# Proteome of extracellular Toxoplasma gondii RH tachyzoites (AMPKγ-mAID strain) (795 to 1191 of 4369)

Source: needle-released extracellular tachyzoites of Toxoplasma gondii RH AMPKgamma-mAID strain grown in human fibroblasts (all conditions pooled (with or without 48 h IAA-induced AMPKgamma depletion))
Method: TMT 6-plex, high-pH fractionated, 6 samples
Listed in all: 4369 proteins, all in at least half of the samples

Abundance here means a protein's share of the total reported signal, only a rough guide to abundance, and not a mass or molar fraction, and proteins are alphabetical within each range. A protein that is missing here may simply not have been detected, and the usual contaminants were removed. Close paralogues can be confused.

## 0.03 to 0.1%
TGGT1_202460, diacylglycerol kinase accessory domain (presumed) domain-containing protein
TGGT1_202680, putative peptidase M16, alpha subunit
TGGT1_202980, RRP12 HEAT domain-containing protein
TGGT1_203240, C2 domain-containing protein
TGGT1_203370, Small-subunit processome Utp12 domain-containing protein
TGGT1_203390, CRAL/TRIO domain-containing protein
TGGT1_205130, VOC domain-containing protein
TGGT1_206320, Transmembrane protein
TGGT1_207370, Uncharacterized protein
TGGT1_208530, nicotinate phosphoribosyltransferase
TGGT1_208560, carrier superfamily protein
TGGT1_211420, RNA recognition motif-containing protein
TGGT1_212220, C3H1-type domain-containing protein
TGGT1_212820, ubiquitin family protein
TGGT1_213030, Clathrin light chain
TGGT1_213072, Sec1 family protein
TGGT1_214320, facilitative glucose transporter GT1
TGGT1_214880, Uncharacterized protein
TGGT1_215040, HEAT repeat-containing protein
TGGT1_215220, Uncharacterized protein
TGGT1_215910, Bacterial alpha-2-macroglobulin MG10 domain-containing protein
TGGT1_215980, Transmembrane protein
TGGT1_216220, AP2 domain transcription factor AP2XI-5
TGGT1_217510, Inner membrane complex protein 19
TGGT1_217570, ribosomal protein RPS27
TGGT1_217740, 3-ketoacyl-(acyl-carrier-protein) reductase
TGGT1_218300, zinc finger (CCCH type) motif-containing protein
TGGT1_218530, proteasome-interacting thioredoxin domain-containing protein
TGGT1_219150, zinc finger, zz type domain-containing protein
TGGT1_221170, CAAX metallo endopeptidase
TGGT1_222020, phosphoglycerate kinase PGKII
TGGT1_222840, Ser/Thr phosphatase family protein
TGGT1_223110, glycolipid transfer protein GLTP
TGGT1_224460, putative aminopeptidase n
TGGT1_225200, Trichohyalin
TGGT1_225850, peptidase, M28 family protein
TGGT1_225940, Immune mapped protein 2 N-terminal domain-containing protein
TGGT1_226430, reticulon protein
TGGT1_226860, SAG-related sequence SRS67
TGGT1_227600, ribosomal protein RPL34
TGGT1_227960, PCI domain-containing protein
TGGT1_227970, histone family DNA-binding protein
TGGT1_228150, Uncharacterized protein
TGGT1_228660, Sec7 domain-containing protein
TGGT1_228770, Uncharacterized protein
TGGT1_229250A, ribosomal protein RPL28
TGGT1_229640, Uncharacterized protein
TGGT1_229930, p25-alpha family protein
TGGT1_230140, vacuolar sorting protein 9 (vps9) domain-containing protein
TGGT1_231170, RecF/RecN/SMC N terminal domain-containing protein
TGGT1_231920, oxidoreductase, short chain dehydrogenase/reductase family protein
TGGT1_232000, Transmembrane protein
TGGT1_232150, Uncharacterized protein
TGGT1_232180, UBA/TS-N domain-containing protein
TGGT1_232280, Immune mapped protein 2 N-terminal domain-containing protein
TGGT1_233190, SKIP/SNW domain-containing protein
TGGT1_233500, triose-phosphate isomerase TPI-II
TGGT1_233680, nuclear movement family protein
TGGT1_234280, AMP deaminase
TGGT1_235490, High-temperature-induced dauer-formation protein
TGGT1_236110, putative autophagy-related protein 3 atg3
TGGT1_237010, RAP domain-containing protein
TGGT1_237290, Uncharacterized protein
TGGT1_238010, ribosomal protein RPL23A
TGGT1_238180, putative 26s proteasome regulatory complex subunit
TGGT1_239620, 5-nucleotidase, C-terminal domain-containing protein
TGGT1_239740, dense granule protein GRA14
TGGT1_239760, ribosomal protein RPL22
TGGT1_240060, Uncharacterized protein
TGGT1_240220, Uncharacterized protein
TGGT1_240280, S1/P1nuclease
TGGT1_240640, casein kinase I
TGGT1_242790B, putative trichohyalin
TGGT1_243540, WD domain, G-beta repeat-containing protein
TGGT1_243580, putative Hit family protein involved in cell-cycle regulation
TGGT1_244470, Uncharacterized protein
TGGT1_247300, Uncharacterized protein
TGGT1_248390, ribosomal protein RPL26
TGGT1_248630, actin-related protein ARP1
TGGT1_248850, methionine aminopeptidase
TGGT1_249970, Uncharacterized protein
TGGT1_250810, ribosomal protein RPL35
TGGT1_251620, putative flap structure-specific endonuclease 1
TGGT1_251680, putative histamine-releasing factor
TGGT1_251850, serine/threonine protein phosphatase
TGGT1_252340, Uncharacterized protein
TGGT1_252430, START-2 domain protein
TGGT1_253440, putative cell-cycle-associated protein kinase SRPK
TGGT1_255510, ankyrin repeat-containing protein
TGGT1_256030, Doublecortin domain-containing protein
TGGT1_256840, Uncharacterized protein
TGGT1_257470, myosin J
TGGT1_258060, putative myosin heavy chain
TGGT1_258170, Uncharacterized protein
TGGT1_259660, orotate phosphoribosyltransferase
TGGT1_260500, putative COPI associated protein
TGGT1_260540, alveolin domain containing intermediate filament IMC14
TGGT1_261450, RING-type E3 ubiquitin transferase
TGGT1_262100, tetratricopeptide repeat-containing protein
TGGT1_263530, putative chaperonin
TGGT1_264440, signal recognition particle receptor beta subunit protein
TGGT1_264830, Transportin-3
TGGT1_264860, zinc finger, C3HC4 type (RING finger) domain-containing protein
TGGT1_265330, putative cell-cycle-associated protein kinase GSK
TGGT1_266970, Ubiquitin-like domain-containing protein
TGGT1_267680, microneme protein MIC12
TGGT1_267810, Rab 5
TGGT1_268890, citrate synthase I
TGGT1_269200, putative crooked neck family 1 protein isoform 2
TGGT1_270930, Transcription factor/nuclear export subunit 2
TGGT1_271740, Zinc finger PHD-type domain-containing protein
TGGT1_271930, Inner membrane complex protein 20
TGGT1_271970, glideosome-associated protein with multiple-membrane spans GAPM3
TGGT1_272640, putative eukaryotic initiation factor-2B, epsilon subunit
TGGT1_273120, SAG-related sequence SRS30C
TGGT1_273960, chaperonin GroS protein
TGGT1_274190, putative eukaryotic initiation factor 2B epsilon subunit
TGGT1_277720, GDA1/CD39 (nucleoside phosphatase) family protein
TGGT1_279380, Uncharacterized protein
TGGT1_280490, U-box domain-containing protein
TGGT1_282180, Uncharacterized protein
TGGT1_283510, IMC-associated protein 1
TGGT1_283710, longevity-assurance protein (LAG1) domain-containing protein
TGGT1_286230, Uncharacterized protein
TGGT1_286600, Uncharacterized protein
TGGT1_288680, endonuclease IV APN
TGGT1_289530, ribosomal protein RPL19
TGGT1_289680, Ras-related protein Rab11
TGGT1_290005, putative proteasome subunit beta type 1
TGGT1_290980, putative glycine C-acetyltransferase
TGGT1_291950, RNA recognition motif-containing protein
TGGT1_292120, membrane occupation and recognition nexus protein MORN2
TGGT1_292200, RNA recognition motif-containing protein
TGGT1_292950, Uncharacterized protein
TGGT1_293510, poly(ADP-ribose) polymerase and DNA-Ligase Zn-finger region domain-containing protein
TGGT1_293590, putative 3-oxoacyl-acyl-carrier protein synthase I/II
TGGT1_293670, transcription elongation factor A TFIIS
TGGT1_293730, DHHC zinc finger domain-containing protein
TGGT1_294330, EGF family domain-containing protein
TGGT1_294630, PH domain-containing protein
TGGT1_294730, Sec16 Sec23-binding domain-containing protein
TGGT1_294790, Uncharacterized protein
TGGT1_295125, rhoptry protein ROP4
TGGT1_297650, Ser/Thr phosphatase family protein
TGGT1_299780, Transmembrane protein
TGGT1_300000, ribosomal protein RPL18
TGGT1_304670, leucine rich repeat-containing protein
TGGT1_304740, rhoptry kinase family protein ROP35
TGGT1_304770, ubiquitin-conjugating enzyme subfamily protein
TGGT1_305240, XPA binding protein 2 family protein
TGGT1_305980, pyruvate dehydrogenase complex subunit PDH-E3I
TGGT1_306400, C3H1-type domain-containing protein
TGGT1_306930, putative proteasome subunit beta type 7 precursor
TGGT1_309140, transducin beta-like protein TBL1
TGGT1_309570, DEAD/DEAH box helicase domain-containing protein
TGGT1_310220, Guanylate-binding protein
TGGT1_310430A, Hsp90 domain-containing protein
TGGT1_310950, AP2 domain transcription factor AP2XI-3
TGGT1_311680, FUN14 family protein
TGGT1_311870, WD domain, G-beta repeat-containing protein
TGGT1_312420, Uncharacterized protein
TGGT1_313560, putative 60S ribosomal protein L7a
TGGT1_313910, RNA recognition motif 2 protein
TGGT1_315150, putative eukaryotic initiation factor-4E
TGGT1_315210, putative rhoptry protein
TGGT1_315220, rhoptry protein ROP14
TGGT1_318580, glucosephosphate-mutase GPM2
TGGT1_318710, ATP-binding cassette sub-family F member 1
TGGT1_320480, Rab11b

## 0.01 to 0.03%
PSD1pv, Phosphatidylserine decarboxylase 2 proenzyme
TGGT1_201270, Uncharacterized protein
TGGT1_202830, putative Elicitor-responsive protein
TGGT1_202950, Exportin-1/Importin-beta-like domain-containing protein
TGGT1_203170, OB-fold nucleic acid binding domain-containing protein
TGGT1_203380, DnaJ domain-containing protein
TGGT1_203600, Transmembrane protein
TGGT1_203810, kelch repeat-containing protein
TGGT1_207430, putative ATP-dependent RNA helicase DDX1
TGGT1_207720, Nrap protein
TGGT1_208590, putative vacuolar ATP synthase subunit 54kD
TGGT1_210360, DEAD (Asp-Glu-Ala-Asp) box polypeptide 41 family protein
TGGT1_210730, putative ATP-dependent hsl protease ATP-binding subunit hslU
TGGT1_210810, Uncharacterized protein
TGGT1_210960, putative replication factor C subunit 4
TGGT1_210980, putative alternative splicing type 3 and
TGGT1_211410, translation initiation factor sui1 protein
TGGT1_212210, Uncharacterized protein
TGGT1_212260, Sjogrens syndrome/scleroderma autoantigen 1 (Autoantigen p27) protein
TGGT1_213610, Transmembrane protein
TGGT1_213800, putative protein phosphatase 2b regulatory subunit
TGGT1_214140, Uncharacterized protein
TGGT1_214200, WD domain, G-beta repeat-containing protein
TGGT1_214610, TPPC8 first Ig-like domain-containing protein
TGGT1_214750, RAP domain-containing protein
TGGT1_215060, putative small GTP-binding protein sar1
TGGT1_215230, RNA recognition motif-containing protein
TGGT1_215560, histone arginine methyltransferase PRMT5
TGGT1_216080, apical complex lysine methyltransferase
TGGT1_216410, Apicomplexan specific protein
TGGT1_216680, ankyrin repeat-containing protein
TGGT1_216810, 5-nucleotidase, C-terminal domain-containing protein
TGGT1_216930, cholinephosphate cytidylyltransferase
TGGT1_217050, ADA2-A transcriptional co-activator SAGA component
TGGT1_217530, Transmembrane protein
TGGT1_218540, putative peptidase S15
TGGT1_218610, ATPase (DUF699) protein
TGGT1_219170, Uncharacterized protein
TGGT1_219250, acetyltransferase, GNAT family protein
TGGT1_219280, actin like protein ALP1
TGGT1_219690, Uncharacterized protein
TGGT1_220240, Transmembrane protein
TGGT1_220500, UBX domain-containing protein
TGGT1_220930, Choline transporter-like protein
TGGT1_221522, adaptor complexes medium subunit family protein
TGGT1_222000, brix domain-containing protein
TGGT1_222170, dense-granule antigen DG32
TGGT1_222300, Transmembrane protein
TGGT1_222400, Transmembrane protein
TGGT1_222430, HECT-domain (ubiquitin-transferase) domain-containing protein
TGGT1_222660, leucine rich repeat-containing protein
TGGT1_222910, phosphoglycerate mutase
TGGT1_223070, Uncharacterized protein
TGGT1_223680, ubiquitin family protein
TGGT1_223840, putative ATP-citrate lyase
TGGT1_223960, ubiquitin interaction motif family protein
TGGT1_224050, AP2 domain transcription factor AP2X-4
TGGT1_224090, enoyl-CoA hydratase/isomerase family protein
TGGT1_224660, transcription factor s-ii (tfiis), central domain-containing protein
TGGT1_224980, Uncharacterized protein
TGGT1_225560, Uncharacterized protein
TGGT1_226380, Transmembrane protein
TGGT1_226440, SWI2/SNF2-containing protein RAD16
TGGT1_227030, Immune mapped protein 2 N-terminal domain-containing protein
TGGT1_228290, phospholipase/carboxylesterase
TGGT1_228490, P21-carboxy-terminal region-binding protein
TGGT1_229030, Signal peptidase complex subunit 2
TGGT1_229490, tetratricopeptide repeat-containing protein
TGGT1_229670, ribosomal protein RPS23
TGGT1_229690, putative autophagy-related protein 7 atg7
TGGT1_230400, Rhodanese domain-containing protein
TGGT1_230580, Uncharacterized protein
TGGT1_231960, putative omega secalin
TGGT1_232380, WD domain, G-beta repeat-containing protein
TGGT1_232800, Uncharacterized protein
TGGT1_233020, Not1 N-terminal domain, CCR4-Not complex component protein
TGGT1_233340, Uncharacterized protein
TGGT1_233890, Uncharacterized protein
TGGT1_234520, U2 snRNP auxilliary factor, large subunit, splicing factor subfamily protein
TGGT1_234610, WD-40 repeat protein
TGGT1_234900, PHD-finger domain-containing protein
TGGT1_236560, Uncharacterized protein
TGGT1_237250, GOLD domain-containing protein
TGGT1_238100, transmembrane protein
TGGT1_238190, DNA-directed RNA polymerase II RPB3
TGGT1_238250, ribosomal protein RPL36
TGGT1_239530, alanine-glyoxylate aminotransferase
TGGT1_239930, putative beta-catenin family protein 1
TGGT1_242570, Uncharacterized protein
TGGT1_244150, glycerate kinase
TGGT1_244280, Uncharacterized protein
TGGT1_244290, adapter-related protein
TGGT1_244370, putative TDC1
TGGT1_246220, LITAF domain-containing protein
TGGT1_246330, CRAL/TRIO domain-containing protein
TGGT1_246340, DnaJ domain-containing protein
TGGT1_246580, Transmembrane protein
TGGT1_246730, rRNA-processing protein EBP2
TGGT1_246740, Dynamitin
TGGT1_246920, glutathione reductase
TGGT1_246982, ALG11 mannosyltransferase N-terminal domain-containing protein
TGGT1_247000, tetratricopeptide repeat-containing protein
TGGT1_247700, AP2 domain transcription factor AP2XII-4
TGGT1_248120, RSC6/BAF60A-like with A SWIB domain, related protein
TGGT1_248670, V-type H(+)-translocating pyrophosphatase VP1
TGGT1_249650, putative apolipoprotein A-I binding protein
TGGT1_249780, Cyclic phosphodiesterase-like protein
TGGT1_250700, Uncharacterized protein
TGGT1_251630, Vacuolar zinc transporter TgZnT
TGGT1_251760, putative subunit of proteaseome activator complex
TGGT1_252510, Vacuolar import/degradation Vid27 C-terminal domain-containing protein
TGGT1_253700, transporter, major facilitator family protein
TGGT1_253880, GNS1/SUR4 family protein
TGGT1_254300, Uncharacterized protein
TGGT1_254390, CRAL/TRIO domain-containing protein
TGGT1_254440, ribosomal protein RPL12
TGGT1_254650, zinc finger protein
TGGT1_254690, phospholipase/carboxylesterase
TGGT1_254870, Uncharacterized protein
TGGT1_255340, tetratricopeptide repeat-containing protein
TGGT1_256980, glycerol-3-phosphate-acyltransferase
TGGT1_257380, Inhibitor of cysteine protease 1
TGGT1_257480, NADP-dependent succinate-semialdehyde dehydrogenase
TGGT1_257960, GDP-D-mannose pyrophosphorylase
TGGT1_258826, Thioredoxin domain-containing protein
TGGT1_259240, ribosomal protein RPS21
TGGT1_259880, Uncharacterized protein
TGGT1_260170, putative elongation factor EF-G
TGGT1_260320, Noc2p family protein
TGGT1_260630, DnaJ family Sec63 protein
TGGT1_260820, IMC sub-compartment protein ISP1
TGGT1_261000, MutS domain V domain-containing protein
TGGT1_263420, ubiquitin-specific protease USP4
TGGT1_263500, putative vacuolar protein sorting-associated protein 26
TGGT1_264090, Uncharacterized protein
TGGT1_264640, bromodomain-containing protein
TGGT1_264760, Oxysterol-binding protein
TGGT1_265220, co-chaperone GrpE protein
TGGT1_265840, Uncharacterized protein
TGGT1_266630, Uncharacterized protein
TGGT1_267050, hydrolase, alpha/beta fold family protein
TGGT1_267060, ribosomal protein RPL14
TGGT1_267500, Stripes inner membrane complex protein
TGGT1_268330, Trs120/TRAPPC9 first Ig-like domain-containing protein
TGGT1_269010, AP2 domain transcription factor AP2VIII-7
TGGT1_269250, Mov34/MPN/PAD-1 family protein
TGGT1_269650, FFD and TFG box motifs protein
TGGT1_270770, PWI domain-containing protein
TGGT1_271820, lipoyltransferase and lipoate-protein ligase subfamily protein
TGGT1_276890, Uncharacterized protein
TGGT1_278530, putative multiprotein bridging factor type 1 family transcriptional co-activator
TGGT1_279400, putative glutaredoxin
TGGT1_280540, HEAT repeat-containing protein
TGGT1_282055, protein phosphatase PP2C-hn
TGGT1_283540, Uncharacterized protein
TGGT1_284540, ATP synthase F1, delta subunit protein
TGGT1_285180, S1/P1 nuclease
TGGT1_286440, malic enzyme
TGGT1_286720, heat shock protein HSP28
TGGT1_286790, nuclear factor NF2
TGGT1_288400, LETM1 family protein
TGGT1_288530, NOL1/NOP2/sun family protein
TGGT1_289100, Hook C-terminal domain-containing protein
TGGT1_289310, cullin family protein
TGGT1_289600, heat shock protein HSP29
TGGT1_290040, putative macrophage migration inhibitory factor
TGGT1_290850, WD-40 repeat protein
TGGT1_290920, oxidoreductase, 2OG-Fe(II) oxygenase family protein
TGGT1_291640, aspartate carbamoyltransferase
TGGT1_291980, HECT-domain (ubiquitin-transferase) domain-containing protein
TGGT1_293000, 35-cyclic nucleotide phosphodiesterase domain-containing protein
TGGT1_293320, Transmembrane protein
TGGT1_293430, Transmembrane protein
TGGT1_293580, prefoldin subunit protein
TGGT1_293900, sporozoite protein with an altered thrombospondin repeat SPATR
TGGT1_294010, yrdC domain-containing protein
TGGT1_294220, C6H2-type domain-containing protein
TGGT1_294250, WD domain, G-beta repeat-containing protein
TGGT1_294770, Armadillo/beta-catenin family repeat-containing protein
TGGT1_294800B, putative elongation factor 1-alpha (EF-1-ALPHA)
TGGT1_297420, putative beta-tubulin cofactor D
TGGT1_297430, Chromatin target of PRMT1 protein C-terminal domain-containing protein
TGGT1_297800, RecF/RecN/SMC N terminal domain-containing protein
TGGT1_299060, sodium/hydrogen exchanger NHE2
TGGT1_300190, ribosomal protein RPL37A
TGGT1_301120, acetyl-CoA acetyltransferase
TGGT1_301270, Tyrosine kinase-like (TKL) protein
TGGT1_304680, ubiquitin family protein
TGGT1_305030, kinase, pfkB family protein
TGGT1_305270, Transmembrane protein
TGGT1_305290, putative vacuolar atp synthase subunit e
TGGT1_305510, Uncharacterized protein
TGGT1_305780, putative 5-3 exoribonuclease
TGGT1_307570, putative glycerol-3-phosphate dehydrogenase (gpdh)
TGGT1_307810, Uncharacterized protein
TGGT1_308870, C3H1-type domain-containing protein
TGGT1_308920, splicing factor U2AF protein
TGGT1_308950, histidine acid phosphatase superfamily protein
TGGT1_309250, AT hook motif-containing protein
TGGT1_309370, adaptin n terminal region domain-containing protein
TGGT1_309760, Uncharacterized protein
TGGT1_310040, putative ubiquitin conjugating enzyme E2
TGGT1_310420, Uncharacterized protein
TGGT1_310470, putative cytochrome C oxidase subunit IIb
TGGT1_310490, ribosomal protein RPL27A
TGGT1_311410, putative M phase phosphoprotein MPP10
TGGT1_311690, UBA/TS-N domain-containing protein
TGGT1_312200, serine/threonine protein phosphatase
TGGT1_312990, DEAD/DEAH box ATP-dependent RNA helicase
TGGT1_313430, Nucleoporin FG repeat region protein
TGGT1_313640, Transmembrane protein
TGGT1_314070, Uncharacterized protein
TGGT1_314480, Uncharacterized protein
TGGT1_315620, putative vacuolar ATP synthase subunit C
TGGT1_315670, HEAT repeat-containing protein
TGGT1_315780, putative myosin regulatory light chain
TGGT1_316900, Sas10 C-terminal domain-containing protein
TGGT1_318160, MSP (Major sperm protein) domain-containing protein
TGGT1_319340, Kelch motif protein
TGGT1_319530, splicing factor SF2
TGGT1_319730, YOU2 family C2C2 zinc finger protein
TGGT1_320080, KH domain protein
TGGT1_320300, putative SWI2/SNF2 Brahma
TGGT1_320430, putative cell-cycle-control protein (translation regulation)
TGGT1_320490, N-acyl-phosphatidylethanolamine-hydrolyzing phospholipase D family protein
TGGT1_320630, phosphotransferase enzyme family protein
TGGT1_320690, putative gamma-soluble NSF attachment protein
TGGT1_321410, Transmembrane protein